## Homo sapiens Transmembrane protein 184B (TMEM184B) [Q9Y519]

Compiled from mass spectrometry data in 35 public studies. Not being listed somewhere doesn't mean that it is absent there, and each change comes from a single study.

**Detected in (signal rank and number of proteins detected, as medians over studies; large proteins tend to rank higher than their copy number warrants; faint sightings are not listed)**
• iPSC-derived retinal pigment epithelium [no. 3500 of 7600 (1 study)]
• SNU-C5 cells (Homo sapiens with Escherichia coli) [no. 4800 of 9100 (1 study)]
• SNU-C5 cells [no. 4600 of 8000 (1 study)]
• bronchial epithelial cells [no. 3800 of 5500 (1 study)]
• Huh7 cells [no. 5100 of 8500 (2 studies, 4900 to 5300)]
• IMR-90 cells [no. 4900 of 7500 (1 study)]
• N/TERT-1 keratinocytes [no. 4700 of 6900 (1 study)]
• COR-L24 cells [no. 5700 of 8500 (1 study)]
• A549 cells (Homo sapiens with Influenza A virus) [no. 5900 of 8600 (1 study)]

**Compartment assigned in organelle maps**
• ribosome [SGBS adipocytes]

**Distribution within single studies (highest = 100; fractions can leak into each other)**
• thyroid cancer cells 100, pleura cancer cell lines 66, central nervous system cancer cell lines 61, skin cancer cell lines 45, down to haematopoietic and lymphoid cancer cell lines 18

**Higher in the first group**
• human GSC456 glioblastoma stem cells | YRDC knockdown vs control knockdown, both in high threonine medium | 1.9x (n=4)
• human HFFF-TERT fibroblasts, cell-surface glycoprotein enrichment | vaccinia virus infection (18 h) vs mock | 2.8x (n=2)
• lysosomes isolated by Lyso-IP from human K562 CRISPRi cells (total lysosomal extract) | ATP6V1E1 knockdown vs non-targeting control | 2.8x (n=3)
• human MDA-MB-231 breast cancer cells | PLXNB2 siRNA knockdown vs control siRNA, both as clusters | 2.5x (n=3)
• human ReNcell neural stem cells differentiated into neurons | day 8 vs day 0 of neuronal induction, 2D culture | 1.8x (n=2)
• human ReNcell neural stem cells differentiated into neurons | day 18 vs day 0 of neuronal induction, 2D culture | 2x (n=2)
• human ReNcell neural stem cells differentiated into neurons | day 8 vs day 0 of neuronal induction, 3D culture | 1.4x (n=2)
• human ReNcell neural stem cells differentiated into neurons | day 18 vs day 0 of neuronal induction, 3D culture | 1.5x (n=2)
• in vitro differentiated human SGBS adipocytes | 10 µM TBBPA vs DMSO (8 days) | 1.7x (n=4)
• in vitro differentiated human SGBS adipocytes | 10 µM TCBPA vs DMSO (8 days) | 1.6x (n=4)

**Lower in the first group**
• proliferative early-passage human IMR90 lung fibroblasts | Inflachromene (5 days) vs untreated | 1.6x (n=3)
• human iPSC-derived cardiomyocytes | day 60 vs day 5 of maturation, wild type | quantified only in WT day 5 (n=3)
• immortalized human KM155C25 skeletal muscle satellite cells | differentiation day 3 (72 h) vs proliferating myoblasts (day -1) | 1.3x (n=3)
• immortalized human KM155C25 skeletal muscle satellite cells | differentiation day 4 (96 h) vs proliferating myoblasts (day -1) | 1.5x (n=3)
• human MM.1S multiple myeloma cells | pomalidomide (24 h) vs DMSO | 1.5x (n=2)
• human UM-Chor1 chordoma cells expressing Cas9 | TBXT-inhibiting DARPin D4 vs control DARPin E3_5, both with non-targeting sgRNA | 1.7x (n=3)

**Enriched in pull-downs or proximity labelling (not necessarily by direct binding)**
• BirA*-FLAG bait BioID streptavidin pull-downs from human Flp-In T-REx 293 cells | Kir2.1 Δ314-315 mutant BioID vs transmembrane control BioID | quantified only in Kir2.1 mutant (n=3)
• anti-FLAG pull-downs from human Flp-In T-REx HEK293 cells inducibly expressing V5-FLAG-tagged GCase or empty vector | wild-type GCase pull-down vs empty vector control | 4.6x (n=2)
• anti-FLAG pull-downs from human Flp-In T-REx HEK293 cells inducibly expressing V5-FLAG-tagged GCase or empty vector | E326K GCase pull-down vs empty vector control | 3.7x (n=2)
• Strep-Tactin pull-downs from human HEK293 Jump-In cells expressing Strep-HA tagged bait | SLC6A8 wild-type pull-down vs GFP alone | quantified only in SLC6A8 WT (n=2)
• anti-FLAG pull-downs from human Huh7 cells expressing FLAG-tagged dengue virus envelope protein | wild-type envelope pull-down vs control pull-down | 8.8x (n=3)
• anti-FLAG pull-downs from human Huh7 cells expressing FLAG-tagged dengue virus envelope protein | E273T envelope pull-down vs control pull-down | 9.9x (n=3)

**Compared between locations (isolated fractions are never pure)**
• Homo sapiens A549 cells | late vs early endosomes, infected without amphotericin B | 2.3x higher (n=3)

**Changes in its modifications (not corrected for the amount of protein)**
• S338 phosphorylation (Q9Y519): human OVCAR5 ovarian cancer cells | cisplatin for 24 h vs untreated, V5-CT45 cells | 2.5x lower (n=4)
• S339 phosphorylation (Q9Y519): human pluripotent stem cells differentiating into cerebral organoids | 4 days vs 0 min of differentiation | 1.4x lower (n=4)
• S388 phosphorylation (Q9Y519): human HCT116 cells | Salmonella infection (30 min) vs uninfected | 1.7x higher (n=3)
• S388 phosphorylation (Q9Y519): human HEK293 cells | 14H SGK inhibitor vs DMSO, both with IGF1 | 1.7x higher (n=3)
• S388 phosphorylation (Q9Y519): human Jurkat T cells | activation for 6 h vs unstimulated | 1.7x lower (n=3)
• S388 phosphorylation (Q9Y519): human OVCAR5 ovarian cancer cells | cisplatin for 24 h vs untreated, V5 control cells | 51x lower (n=4)
• S388 phosphorylation (Q9Y519): human OVCAR5 ovarian cancer cells | cisplatin for 24 h vs untreated, V5-CT45 cells | 6.6x lower (n=4)
• S388 phosphorylation (Q9Y519): human retinal pigment epithelial cells | USP7 inhibitor (4 h) vs untreated | 1.4x higher (n=2)
• S388 phosphorylation (Q9Y519): human RPE1 epithelial cells | DYRK1B-SFB overexpression (doxycycline, 36 h) vs DYRK1B control line | 2x higher (n=2)
• S388 phosphorylation (Q9Y519): human pluripotent stem cells differentiating into cerebral organoids | 4 days vs 0 min of differentiation | 1.9x higher (n=4)
• S388 phosphorylation (Q9Y519): human pluripotent stem cells differentiating into cerebral organoids | 8 days vs 0 min of differentiation | 1.8x higher (n=4)
• S388 phosphorylation (Q9Y519): human SW-480 colorectal adenocarcinoma cells | LB-100 (4 µM, 12 h) vs untreated | 2.4x higher (n=4)
• S390 phosphorylation (Q9Y519): human retinal pigment epithelial cells | USP7 inhibitor (2 h) vs untreated | 1.5x higher (n=3)
• S390 phosphorylation (Q9Y519): human retinal pigment epithelial cells | USP7 inhibitor (4 h) vs untreated | 1.6x higher (n=2)
• S390 phosphorylation (Q9Y519): human pluripotent stem cells differentiating into cerebral organoids | 4 days vs 0 min of differentiation | 2.6x higher (n=4)
• S390 phosphorylation (Q9Y519): human pluripotent stem cells differentiating into cerebral organoids | 8 days vs 0 min of differentiation | 2.3x higher (n=4)
• S403 phosphorylation (Q9Y519): human RPE-1 retinal pigment epithelial cells | DYRK1A(WT)-SFB overexpression vs parental | 1.9x higher (n=4)
• S403 phosphorylation (Q9Y519): human RPE-1 retinal pigment epithelial cells | kinase-dead DYRK1A(K188R)-SFB vs wild-type DYRK1A-SFB overexpression | 2.1x lower (n=4)